**Sus scrofa CTSB, Cathepsin B [A1E295]**

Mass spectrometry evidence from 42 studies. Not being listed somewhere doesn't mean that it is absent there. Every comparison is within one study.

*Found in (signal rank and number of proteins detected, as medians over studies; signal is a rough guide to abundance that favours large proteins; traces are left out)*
monocyte-derived macrophages  #11 of 170 (1 study)
monocyte-derived macrophages (Sus scrofa with Suid alphaherpesvirus 1)  #14 of 200 (1 study)
monocyte-derived macrophages (Sus scrofa with African swine fever virus)  #22 of 270 (1 study)
peripheral blood mononuclear cells  #160 of 2800 (1 study)
glomerulus  #140 of 1400 (1 study)
liver  #230 of 3700 (2 studies, 44 to 420)
liver  #150 of 1500 (1 study)
lung lower lobe  #270 of 3200 (1 study)
cerebrospinal fluid  #140 of 740 (1 study)
airway leukocytes  #260 of 2400 (1 study)
lung upper lobe  #290 of 2900 (1 study)
lung  #380 of 4600 (1 study)
muscle satellite cells  #310 of 2700 (1 study)
lung  #460 of 4200 (2 studies, 370 to 550)
adenohypophysis  #380 of 2600 (1 study)
pancreatic ductal organoids  #700 of 8300 (1 study)
WSL cells  #500 of 3600 (1 study)
pancreas  #740 of 6500 (2 studies, 480 to 990)
cerebral cortex  #680 of 4600 (1 study)
right atrium  #840 of 5200 (1 study)
left ventricle  #840 of 5000 (1 study)
blood plasma  #380 of 1000 (1 study)
right ventricle  #870 of 5000 (1 study)
fermented sausage (Sus scrofa with Lactococcus lactis)  #540 of 1900 (1 study)
left atrium  #900 of 5200 (1 study)
granulosa cells  #880 of 4300 (1 study)
breast  #630 of 2200 (1 study)
kidney  #790 of 3300 (1 study)
longissimus dorsi muscle  #1000 of 5100 (1 study)
heart  #690 of 2000 (2 studies, 570 to 810)
endometrium  #1200 of 5100 (1 study)
skeletal muscle  #760 of 2100 (3 studies, 410 to 1300)
jejunum (Sus scrofa domesticus with Porcine epidemic diarrhea virus)  #600 of 1300 (1 study)
stomach pylorus  #940 of 3000 (1 study)
anterior pituitary cells  #1500 of 6400 (1 study)
skeletal muscle (thigh)  #760 of 1700 (1 study)
heart left ventricle  #900 of 2400 (2 studies, 670 to 1100)
caudate nucleus  #1300 of 5100 (1 study)
IPEC-J2 cells  #860 of 2000 (1 study)
jejunum  #750 of 1300 (1 study)
small intestine submucosa  #770 of 1300 (1 study)
IPEC-J2 cells (Sus scrofa with Salmonella enterica)  #980 of 2100 (1 study)
skeletal muscle (upper arm)  #940 of 1600 (1 study)
jejunum  #1400 of 3500 (1 study)
duodenum  #1500 of 3500 (1 study)
sperm  #1100 of 1800 (1 study)
stomach fundus  #1400 of 2400 (1 study)
artery  #1300 of 2100 (1 study)
proximal colon  #2400 of 3500 (1 study)

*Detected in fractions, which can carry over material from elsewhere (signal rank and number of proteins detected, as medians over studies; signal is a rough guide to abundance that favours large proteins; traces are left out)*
liver, cytosol  #34 of 1300 (1 study)
kidney, cytosol  #81 of 1600 (1 study)
seminal plasma, extracellular vesicles  #130 of 1500 (4 studies, 91 to 240)
liver, microsomes  #160 of 1800 (1 study)
blood plasma, depleted of abundant proteins  #220 of 1100 (1 study)

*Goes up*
blood plasma of female Yorkshire pigs depleted of abundant proteins, 36 h into the experiment; abdominal sepsis with early APRV vs sham laparotomy: 2.1-fold (n=4)
skeletal muscle of domestic pigs; DMD exon 52 deletion vs wild type, younger than 1 week: 8.1-fold (n=4)
skeletal muscle (tibialis cranialis) of 3.5-month-old pigs; Duchenne muscular dystrophy model (DMD exon 52 deletion) vs wild type: 4.2-fold (n=3)

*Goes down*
longissimus dorsi muscle of large-body Lijiang pigs; 6 months vs 0 months old, large-body Lijiang pigs: 1.5-fold (n=3)